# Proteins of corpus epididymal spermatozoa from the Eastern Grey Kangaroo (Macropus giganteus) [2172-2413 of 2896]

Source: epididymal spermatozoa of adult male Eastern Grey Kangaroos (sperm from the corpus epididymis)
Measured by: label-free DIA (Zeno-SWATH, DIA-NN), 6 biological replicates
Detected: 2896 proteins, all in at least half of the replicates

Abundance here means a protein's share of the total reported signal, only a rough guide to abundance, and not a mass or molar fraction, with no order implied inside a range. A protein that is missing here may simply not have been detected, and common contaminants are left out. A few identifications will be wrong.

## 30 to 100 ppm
AADAT (Kynurenine/alpha-aminoadipate aminotransferase, mitochondrial) [A0A4X2KGV8] from Vombatus ursinus; ABI1 (Abl interactor 1) [A0A4X2M2E6] from Vombatus ursinus; ACBD3 (Golgi resident protein GCP60) [A0A6P5JU79] from Phascolarctos cinereus; ACOX1 (Peroxisomal acyl-coenzyme A oxidase 1) [Q8HYL8] from Phascolarctos cinereus; ACSF3 (Malonate--CoA ligase ACSF3, mitochondrial) [A0A6P5KGQ4] from Phascolarctos cinereus; ACSS2 (Propionate--CoA ligase) [A0A4X2LTV2] from Vombatus ursinus; ACTL6A (Actin-like protein 6A) [A0A4X2L2F6] from Vombatus ursinus; ACTL9 (Actin like 9) [A0A4X2M3T8] from Vombatus ursinus; ACTRT3 (Actin related protein T3) [A0A4X2KYK6] from Vombatus ursinus; AFDN (Afadin) [A0A6P5IV66] from Phascolarctos cinereus; AGPAT1 (1-acyl-sn-glycerol-3-phosphate acyltransferase) [A0A4X2KC94] from Vombatus ursinus; AGTRAP (Angiotensin II receptor associated protein) [A0A4X2M0T9] from Vombatus ursinus; ALDH6A1 (Methylmalonate-semialdehyde/malonate-semialdehyde dehydrogenase [acylating], mitochondrial) [A0A4X2LQB0] from Vombatus ursinus; ALPL (Alkaline phosphatase) [A0A4X2LZP4] from Vombatus ursinus; AMDHD2 (N-acetylglucosamine-6-phosphate deacetylase) [A0A6P5M114] from Phascolarctos cinereus; ANGEL2 (Angel homolog 2) [A0A4X2KWV9] from Vombatus ursinus; ANK3 (Ankyrin-3 isoform X1) [A0A6P5L702] from Phascolarctos cinereus; AP1G2 (AP-1 complex subunit gamma) [A0A4X2M7Q3] from Vombatus ursinus; AP3D1 (AP-3 complex subunit delta-1) [A0A4X2LFB2] from Vombatus ursinus; ARF5 (ADP-ribosylation factor) [A0A6P5LPZ3] from Phascolarctos cinereus; ARFRP1 (ADP-ribosylation factor-related protein 1) [A0A4X2L188] from Vombatus ursinus; ARSD (Arylsulfatase D) [A0A4X2LDC7] from Vombatus ursinus; ASPSCR1 (Tether containing UBX domain for GLUT4 isoform X1) [A0A6P5LEH6] from Phascolarctos cinereus; ATP6V1C2 (V-type proton ATPase subunit C) [A0A6P5KTE2] from Phascolarctos cinereus; ATP9A (Phospholipid-transporting ATPase) [A0A4X2LKP7] from Vombatus ursinus; BCKDK (Protein-serine/threonine kinase) [A0A4X2LDM3] from Vombatus ursinus; BPGM (Phosphoglycerate mutase) [A0A6P5LIG6] from Phascolarctos cinereus.
CAB39 (Calcium binding protein 39) [A0A4X2M7H3] from Vombatus ursinus; CAPG (Macrophage-capping protein) [A0A4X2KPD5] from Vombatus ursinus; CAPN5 (LOW QUALITY PROTEIN: calpain-5) [A0A6P5KJK9] from Phascolarctos cinereus; CARS (Cysteine--tRNA ligase, cytoplasmic) [A0A6P5IZC5] from Phascolarctos cinereus; CBX5 (Chromobox 5) [A0A4X2KJV2] from Vombatus ursinus; CCDC25 (Coiled-coil domain-containing protein 25) [A0A4X2K042] from Vombatus ursinus; CD2AP (CD2-associated protein) [A0A4X2JZI6] from Vombatus ursinus; CFAP65 (LOW QUALITY PROTEIN: cilia- and flagella-associated protein 65) [A0A6P5LLT4] from Phascolarctos cinereus; CFB (Complement factor B) [A0A4X2K4E2] from Vombatus ursinus; CFL2 (Cofilin 2) [A0A4X2KKJ7] from Vombatus ursinus; CHP1 (LOW QUALITY PROTEIN: calcineurin B homologous protein 1) [A0A6P5M2Q3] from Phascolarctos cinereus; CLPTM1 (CLPTM1 regulator of GABA type A receptor forward trafficking) [A0A4X2JMT6] from Vombatus ursinus; CNPY3 (Protein canopy homolog 3) [A0A6P5JDZ6] from Phascolarctos cinereus; COG5 (Conserved oligomeric Golgi complex subunit 5) [A0A4X2KWS0] from Vombatus ursinus; COL6A3 (Collagen alpha-3(VI) chain) [A0A6P5J0N6] from Phascolarctos cinereus; CPSF7 (Cleavage and polyadenylation specificity factor subunit 7) [A0A4X2K434] from Vombatus ursinus; DAP3 (Small ribosomal subunit protein mS29) [A0A6P5KNQ2] from Phascolarctos cinereus; DCTN4 (Dynactin subunit 4) [A0A4X2KK65] from Vombatus ursinus; DDHD1 (DDHD domain containing 1) [A0A4X2KIH3] from Vombatus ursinus; DDO (D-aspartate oxidase) [A0A6P5LZD0] from Phascolarctos cinereus; DDX17 (RNA helicase) [A0A4X2K4A5] from Vombatus ursinus; DEK (Protein DEK) [A0A4X2JX54] from Vombatus ursinus; DKC1 (H/ACA ribonucleoprotein complex subunit DKC1) [A0A4X2LLV6] from Vombatus ursinus; DNAH12 (Dynein axonemal heavy chain 12) [A0A6P5J191] from Phascolarctos cinereus; DNAH2 (Dynein axonemal heavy chain 2) [A0A6P5ITV8] from Phascolarctos cinereus; DPH7 (Diphthine methyltransferase) [A0A6P5JTI3] from Phascolarctos cinereus; DPP4 (Dipeptidyl peptidase 4) [A0A6P5LWW7] from Phascolarctos cinereus.
DRC7 (Dynein regulatory complex subunit 7) [A0A4X2MDJ0] from Vombatus ursinus; DRC7 (Dynein regulatory complex subunit 7 isoform X1) [A0A6P5IL14] from Phascolarctos cinereus; DUOX1 (NAD(P)H oxidase (H2O2-forming)) [A0A6P5M2J0] from Phascolarctos cinereus; DUOX2 (NAD(P)H oxidase (H2O2-forming)) [A0A4X2K149] from Vombatus ursinus; ECHDC3 (Enoyl-CoA hydratase domain-containing protein 3, mitochondrial) [A0A6P5LBI1] from Phascolarctos cinereus; EEA1 (Early endosome antigen 1) [A0A4X2LGF4] from Vombatus ursinus; EIF3H (Eukaryotic translation initiation factor 3 subunit H) [A0A4X2LNN8] from Vombatus ursinus; EMC2 (ER membrane protein complex subunit 2) [A0A4X2KN23] from Vombatus ursinus; EMC6 (ER membrane protein complex subunit 6) [A0A6P5INJ1] from Phascolarctos cinereus; ENDOD1 (Endonuclease domain-containing 1 protein) [A0A6P5LI86] from Phascolarctos cinereus; ESYT2 (Extended synaptotagmin-2) [A0A4X2KSL1] from Vombatus ursinus; EXOC4 (Exocyst complex component Sec8) [A0A4X2L1A9] from Vombatus ursinus; FAM129A (Protein Niban) [A0A6P5K4Y5] from Phascolarctos cinereus; FAM151B (Zinc finger FYVE domain-containing protein 16) [A0A4X2LQ99] from Vombatus ursinus; FGB (Fibrinogen beta chain) [A0A6P5KV35] from Phascolarctos cinereus; FLAD1 (FAD synthase) [A0A6P5KQY2] from Phascolarctos cinereus; FSCN1 (Fascin) [A0A4X2LPV2] from Vombatus ursinus; FUT9 (Fucosyltransferase) [A0A4X2KAH6] from Vombatus ursinus; FXR2 (FMR1 autosomal homolog 2) [A0A4X2JWK9] from Vombatus ursinus; GALNT1 (Polypeptide N-acetylgalactosaminyltransferase) [A0A4X2M4Z5] from Vombatus ursinus; GART (Trifunctional purine biosynthetic protein adenosine-3) [A0A4X2K691] from Vombatus ursinus; GNL1 (Guanine nucleotide-binding protein-like 1) [A0A4X2JP24] from Vombatus ursinus; GOLGB1 (Golgin subfamily B member 1 isoform X1) [A0A6P5K9A8] from Phascolarctos cinereus; GOLM1 (Golgi membrane protein 1) [A0A6P5IUI2] from Phascolarctos cinereus; GPC4 (Glypican 4) [A0A4X2K525] from Vombatus ursinus; GRB2 (Growth factor receptor-bound protein 2) [A0A4X2KZQ7] from Vombatus ursinus; GUK1 (Guanylate kinase) [A0A4X2KY85] from Vombatus ursinus.
GYS1 (Glycogen [starch] synthase) [A0A4X2KXX5] from Vombatus ursinus; HDLBP (Vigilin) [A0A6P5KJ61] from Phascolarctos cinereus; HGSNAT (Heparan-alpha-glucosaminide N-acetyltransferase) [A0A6P5ISS8] from Phascolarctos cinereus; HIP1 (Huntingtin-interacting protein 1-related protein) [A0A4X2K576] from Vombatus ursinus; HNRNPC (Heterogeneous nuclear ribonucleoproteins C1/C2 isoform X1) [A0A6P5LQK4] from Phascolarctos cinereus; HPRT1 (Hypoxanthine phosphoribosyltransferase) [A0A4X2JWU9] from Vombatus ursinus; HSDL1 (Inactive hydroxysteroid dehydrogenase-like protein 1) [A0A4X2LU67] from Vombatus ursinus; IQCA1L (IQ and AAA domain-containing protein 1-like isoform X1) [A0A6P5JJT8] from Phascolarctos cinereus; JAGN1 (Protein jagunal homolog 1) [A0A4X2KWG3] from Vombatus ursinus; KCTD21 (BTB/POZ domain-containing protein KCTD21) [A0A6P5KKL8] from Phascolarctos cinereus; LAMTOR1 (Ragulator complex protein LAMTOR1) [A0A6P5IX13] from Phascolarctos cinereus; LAMTOR3 (Ragulator complex protein LAMTOR3) [A0A4X2LQA1] from Vombatus ursinus; LARS1 (Leucine--tRNA ligase, cytoplasmic) [A0A4X2KHX3] from Vombatus ursinus; LOC110193471 (Radial spoke head 10 homolog B2-like isoform X1) [A0A6P5IIM5] from Phascolarctos cinereus; LOC110193490 (medium-chain acyl-CoA ligase) [A0A6P5IFP4] from Phascolarctos cinereus; LOC110202124 (Acidic leucine-rich nuclear phosphoprotein 32 family member) [A0A6P5JKH4] from Phascolarctos cinereus; LOC110206587 (Ribonuclease pancreatic-like) [A0A6P5K417] from Phascolarctos cinereus; LOC110215211 (non-specific serine/threonine protein kinase) [A0A6P5L1U3] from Phascolarctos cinereus; LOC110216312 (RNA-binding protein Luc7-like) [A0A6P5L7A2] from Phascolarctos cinereus; LOC110218358 (Uncharacterized protein LOC110218358 isoform X1) [A0A6P5LF04] from Phascolarctos cinereus; LOC110219893 (Golgi pH regulator) [A0A6P5LSI8] from Phascolarctos cinereus; LOC110223689 (Phospholipase A2) [A0A6P5MA14] from Phascolarctos cinereus; LOC114031420 (KH domain-containing RNA-binding protein QKI) [A0A4X2LMB0] from Vombatus ursinus; LOC114032431 (Carboxylic ester hydrolase) [A0A4X2M4U4] from Vombatus ursinus; LOC114040584 (Transcription elongation factor, mitochondrial) [A0A4X2M125] from Vombatus ursinus; LOC114046256 (LIM and senescent cell antigen-like-containing domain protein) [A0A4X2JSW4] from Vombatus ursinus; LOC114049682 (Tubulin-specific chaperone E) [A0A4X2JYG4] from Vombatus ursinus.
LOC114050461 (Family with sequence similarity 126 member A) [A0A4X2JSM3] from Vombatus ursinus; LOC114053886 (Vitellogenin domain-containing protein) [A0A4X2LNF8] from Vombatus ursinus; LOC114054079 (Hydroxyacid-oxoacid transhydrogenase, mitochondrial) [A0A4X2L568] from Vombatus ursinus; LPIN3 (phosphatidate phosphatase) [A0A6P5L947] from Phascolarctos cinereus; LRRC34 (Leucine-rich repeat-containing protein 34 isoform X1) [A0A6P5JRC6] from Phascolarctos cinereus; LRRC51 (Leucine-rich repeat-containing protein 51) [A0A4X2M6R1] from Vombatus ursinus; LSM6 (U6 snRNA-associated Sm-like protein LSm6) [A0A4X2KNP7] from Vombatus ursinus; LYRM2 (LYR motif-containing protein 2) [A0A6P5IBV4] from Phascolarctos cinereus; MAB21L3 (Mab-21 like 3) [A0A4X2KGN3] from Vombatus ursinus; MACROD1 (Mono-ADP ribosylhydrolase 1) [A0A4X2K4J3] from Vombatus ursinus; MAGT1 (Dolichyl-diphosphooligosaccharide--protein glycosyltransferase subunit MAGT1) [A0A4X2KDJ1] from Vombatus ursinus; MANBA (Beta-mannosidase) [A0A4X2JVD1] from Vombatus ursinus; MAPRE2 (Microtubule-associated protein RP/EB family member 2) [A0A6P5KTM2] from Phascolarctos cinereus; MARS (Methionine--tRNA ligase, cytoplasmic) [A0A6P5KMW7] from Phascolarctos cinereus; MEAK7 (MTOR-associated protein MEAK7) [A0A4X2M2H1] from Vombatus ursinus; MFGE8 (Milk fat globule EGF and factor V/VIII domain containing) [A0A4X2KK39] from Vombatus ursinus; MIA3 (Transport and Golgi organization protein 1 homolog) [A0A6P5JUE6] from Phascolarctos cinereus; MMAA (Metabolism of cobalamin associated A) [A0A4X2KUE4] from Vombatus ursinus; MMAB (Corrinoid adenosyltransferase MMAB) [A0A4X2KD50] from Vombatus ursinus; MNS1 (Meiosis-specific nuclear structural protein 1) [A0A6P5JXD1] from Phascolarctos cinereus; MOV10 (RNA helicase) [A0A6P5LNN5] from Phascolarctos cinereus; MPP2 (MAGUK p55 scaffold protein 2) [A0A4X2KKR7] from Vombatus ursinus; MRPL47 (Large ribosomal subunit protein uL29m) [A0A4X2KVM4] from Vombatus ursinus; MYO1B (Unconventional myosin-Ib) [A0A4X2LLV8] from Vombatus ursinus; MYO1C (Unconventional myosin-Ic) [A0A4X2KFR9] from Vombatus ursinus; MYO5B (Unconventional myosin-Vb) [A0A4X2JMZ9] from Vombatus ursinus; NCAM1 (Neural cell adhesion molecule 1) [A0A4X2LUY0] from Vombatus ursinus.
NHP2 (H/ACA ribonucleoprotein complex subunit 2) [A0A4X2JSR8] from Vombatus ursinus; NIF3L1 (NIF3-like protein 1) [A0A6P5J633] from Phascolarctos cinereus; NPC2 (NPC intracellular cholesterol transporter 2) [A0A4X2LG06] from Vombatus ursinus; NRDC (Nardilysin convertase) [A0A4X2LQ94] from Vombatus ursinus; NUB1 (NEDD8 ultimate buster 1) [A0A4X2KKA3] from Vombatus ursinus; NUDT16L1 (Tudor-interacting repair regulator protein) [A0A4X2L1M6] from Vombatus ursinus; NUDT9 (ADP-ribose pyrophosphatase, mitochondrial) [A0A6P5KHN6] from Phascolarctos cinereus; NUP160 (Nucleoporin 160) [A0A4X2KTB8] from Vombatus ursinus; NUP188 (Nucleoporin NUP188) [A0A4X2L052] from Vombatus ursinus; NUP35 (Nucleoporin NUP53) [A0A6P5LU95] from Phascolarctos cinereus; NUP58 (Nucleoporin 58) [A0A4X2LZC1] from Vombatus ursinus; ODR4 (Protein odr-4 homolog) [A0A4X2KUG4] from Vombatus ursinus; OSBPL9 (Oxysterol-binding protein) [A0A4X2LQ43] from Vombatus ursinus; PAPSS1 (Bifunctional 3'-phosphoadenosine 5'-phosphosulfate synthase 1) [A0A4X2JYB2] from Vombatus ursinus; PCYOX1L (Prenylcysteine oxidase 1 like) [A0A4X2JQX2] from Vombatus ursinus; PDAP1 (PDGFA associated protein 1) [A0A4X2LPA3] from Vombatus ursinus; PDE1A (Phosphodiesterase) [A0A4X2LIP1] from Vombatus ursinus; PDK1 (Protein-serine/threonine kinase) [A0A4X2LP23] from Vombatus ursinus; PEA15 (Astrocytic phosphoprotein PEA-15) [A0A4X2K028] from Vombatus ursinus; PGM5 (Phosphoglucomutase-like protein 5) [A0A6P5LIA4] from Phascolarctos cinereus; PGS1 (CDP-diacylglycerol--glycerol-3-phosphate 3-phosphatidyltransferase) [A0A4X2KUA4] from Vombatus ursinus; PIGU (Phosphatidylinositol glycan anchor biosynthesis class U protein isoform X1) [A0A6P5LG13] from Phascolarctos cinereus; PPIP5K2 (Inositol hexakisphosphate and diphosphoinositol-pentakisphosphate kinase) [A0A6P5J8D7] from Phascolarctos cinereus; PPP2CB (Serine/threonine-protein phosphatase) [A0A4X2L225] from Vombatus ursinus; PPP2R5A (Serine/threonine-protein phosphatase 2A 56 kDa regulatory subunit) [A0A6P5M4I9] from Phascolarctos cinereus; PPP2R5D (Serine/threonine-protein phosphatase 2A 56 kDa regulatory subunit) [A0A4X2KFR8] from Vombatus ursinus; PPP2R5E (Serine/threonine-protein phosphatase 2A 56 kDa regulatory subunit) [A0A4X2LQ90] from Vombatus ursinus.
PPP6R2 (Protein phosphatase 6 regulatory subunit 2) [A0A4X2JZ96] from Vombatus ursinus; PRKAA1 (5'-AMP-activated protein kinase catalytic subunit alpha-1) [A0A4X2JVK3] from Vombatus ursinus; PRPF6 (Pre-mRNA-processing factor 6) [A0A4X2L2B7] from Vombatus ursinus; PTGES (Prostaglandin E synthase) [A0A6P5JDT0] from Phascolarctos cinereus; PTRH2 (Peptidyl-tRNA hydrolase 2, mitochondrial) [A0A6P5KRY7] from Phascolarctos cinereus; PURB (Purine rich element binding protein B) [A0A4X2K672] from Vombatus ursinus; RAB28 (Ras-related protein Rab-28 isoform X1) [A0A6P5KUK7] from Phascolarctos cinereus; RAB32 (Ras-related protein Rab) [A0A6P5K9P4] from Phascolarctos cinereus; RAB4A (Ras-related protein Rab-4) [A0A6P5LCQ4] from Phascolarctos cinereus; RAE1 (Rae1 protein homolog) [A0A4X2LQW3] from Vombatus ursinus; RALGAPB (Ral GTPase-activating protein subunit beta) [A0A4X2KZG8] from Vombatus ursinus; RAP1GDS1 (Rap1 GTPase-GDP dissociation stimulator 1) [A0A4X2JS82] from Vombatus ursinus; RBBP4 (RB binding protein 4, chromatin remodeling factor) [A0A4X2LWX9] from Vombatus ursinus; RDH11 (NADP-retinol dehydrogenase) [A0A4X2M2V1] from Vombatus ursinus; RELCH (RAB11 binding and LisH domain, coiled-coil and HEAT repeat containing) [A0A4X2LYC5] from Vombatus ursinus; REPS2 (RalBP1-associated Eps domain-containing protein 2 isoform X1) [A0A6P5M3N2] from Phascolarctos cinereus; RHOT1 (Mitochondrial Rho GTPase) [A0A6P5IA64] from Phascolarctos cinereus; RNF170 (E3 ubiquitin-protein ligase RNF170) [A0A6P5J253] from Phascolarctos cinereus; RRBP1 (Ribosome-binding protein 1) [A0A6P5KBF5] from Phascolarctos cinereus; RUSF1 (RUS family member 1) [A0A4X2KS32] from Vombatus ursinus; SAFB (Scaffold attachment factor B) [A0A4X2M7C0] from Vombatus ursinus; SAXO4 (Stabilizer of axonemal microtubules 4) [A0A4X2K1N8] from Vombatus ursinus; SCAMP3 (Secretory carrier-associated membrane protein) [A0A6P5KNJ8] from Phascolarctos cinereus; SCLY (Selenocysteine lyase) [A0A4X2LLL4] from Vombatus ursinus; SCYL2 (SCY1-like protein 2) [A0A4X2MAP5] from Vombatus ursinus; SEC23A (Protein transport protein SEC23) [A0A4X2LXY5] from Vombatus ursinus; SEH1L (Nucleoporin SEH1) [A0A6P5K8F6] from Phascolarctos cinereus.
SELENOI (Ethanolaminephosphotransferase 1) [A0A4X2JMF5] from Vombatus ursinus; SEPTIN11 (Septin) [A0A4X2KP19] from Vombatus ursinus; SLC25A13 (Calcium-binding mitochondrial carrier protein Aralar2 isoform X1) [A0A6P5LBG6] from Phascolarctos cinereus; SLC25A44 (Solute carrier family 25 member 44) [A0A4X2LDR1] from Vombatus ursinus; SLC2A1 (Solute carrier family 2, facilitated glucose transporter member 1) [A0A6P5K2G3] from Phascolarctos cinereus; SLC44A2 (Choline transporter-like protein) [A0A4X2MFU5] from Vombatus ursinus; SLC9A3 (Sodium/hydrogen exchanger) [A0A4X2M558] from Vombatus ursinus; SNRNP200 (Activating signal cointegrator 1 complex subunit 3) [A0A4X2LGW3] from Vombatus ursinus; SPATA17 (Spermatosis associated 17) [A0A4X2KWB9] from Vombatus ursinus; SPEF2 (Sperm flagellar protein 2 isoform X1) [A0A6P5KZH3] from Phascolarctos cinereus; SPICE1 (Spindle and centriole-associated protein 1) [A0A6P5M2Q5] from Phascolarctos cinereus; SRP14 (Signal recognition particle 14 kDa protein) [A0A4X2KG84] from Vombatus ursinus; SRSF9 (Serine/arginine-rich splicing factor 9) [A0A6P5M4X5] from Phascolarctos cinereus; SSRP1 (FACT complex subunit SSRP1) [A0A4X2KBG3] from Vombatus ursinus; STAT3 (Signal transducer and activator of transcription) [A0A4X2M3I4] from Vombatus ursinus; STX2 (Syntaxin-2) [A0A4X2K6M6] from Vombatus ursinus; STX4 (Syntaxin-4) [A0A6P5M346] from Phascolarctos cinereus; STX8 (Syntaxin-8) [A0A4X2K973] from Vombatus ursinus; STYXL1 (Serine/threonine/tyrosine interacting like 1) [A0A4X2K2I6] from Vombatus ursinus; SYK (Tyrosine-protein kinase SYK) [A0A4X2KFY9] from Vombatus ursinus; SYNE3 (Nesprin-3) [A0A4X2KQ34] from Vombatus ursinus; SYNJ1 (Synaptojanin-1) [A0A4X2K5C1] from Vombatus ursinus; TBCB (Tubulin-folding cofactor B) [A0A6P5JIT8] from Phascolarctos cinereus; TBL2 (Transducin beta-like protein 2) [A0A6P5LVV1] from Phascolarctos cinereus; TEFM (Transcription elongation factor, mitochondrial) [A0A6P5IAM9] from Phascolarctos cinereus; TEX264 (Testis expressed 264, ER-phagy receptor) [A0A4X2LM27] from Vombatus ursinus; TIMM10 (Mitochondrial import inner membrane translocase subunit) [A0A4X2K6L8] from Vombatus ursinus.
TIMM9 (Mitochondrial import inner membrane translocase subunit) [A0A4X2LNX2] from Vombatus ursinus; TMEM141 (Transmembrane protein 141 isoform X2) [A0A6P5JXR8] from Phascolarctos cinereus; TMEM65 (Transmembrane protein 65 isoform X1) [A0A6P5IEH0] from Phascolarctos cinereus; TMX2 (Thioredoxin-related transmembrane protein 2) [A0A4X2KCH2] from Vombatus ursinus; TNXB (Tenascin-X isoform X1) [A0A6P5J6C9] from Phascolarctos cinereus; TOLLIP (Toll-interacting protein) [A0A6P5J5A3] from Phascolarctos cinereus; TOM1 (Target of myb1 membrane trafficking protein) [A0A4X2K234] from Vombatus ursinus; TOP1 (DNA topoisomerase I) [A0A6P5LC18] from Phascolarctos cinereus; TPR (Nucleoprotein TPR) [A0A6P5K424] from Phascolarctos cinereus; TRA2B (Transformer-2 protein homolog beta) [A0A4X2JSS0] from Vombatus ursinus; TUBGCP6 (Gamma-tubulin complex component 6) [A0A4X2JYV0] from Vombatus ursinus; TUSC3 (Tumor suppressor candidate 3) [A0A4X2K300] from Vombatus ursinus; UAP1 (UDP-N-acetylhexosamine pyrophosphorylase) [A0A6P5KFD0] from Phascolarctos cinereus; UGDH (UDP-glucose 6-dehydrogenase) [A0A4X2KKH8] from Vombatus ursinus; UNC45A (Unc-45 myosin chaperone A) [A0A4X2KA35] from Vombatus ursinus; USP11 (Ubiquitin carboxyl-terminal hydrolase) [A0A6P5JMA0] from Phascolarctos cinereus; VPS26A (VPS26 retromer complex component A) [A0A4X2L544] from Vombatus ursinus; VPS45 (Vacuolar protein sorting-associated protein 45) [A0A6P5LNJ1] from Phascolarctos cinereus; WBP2 (WW domain-binding protein 2) [A0A6P5LQN6] from Phascolarctos cinereus; WDR11 (WD repeat-containing protein 11) [A0A4X2LLJ4] from Vombatus ursinus; WDR37 (WD repeat-containing protein 37) [A0A4X2M9W8] from Vombatus ursinus; WDR64 (WD repeat-containing protein 64 isoform X2) [A0A6P5JYL8] from Phascolarctos cinereus; WDR66 (Cilia- and flagella-associated protein 251) [A0A6P5IUX7] from Phascolarctos cinereus; XPOT (Exportin-T) [A0A4X2MDK3] from Vombatus ursinus; ZNRD2 (Zinc ribbon domain containing 2) [A0A4X2JYS4] from Vombatus ursinus; ZPR1 (Zinc finger protein ZPR1) [A0A4X2M2L2] from Vombatus ursinus.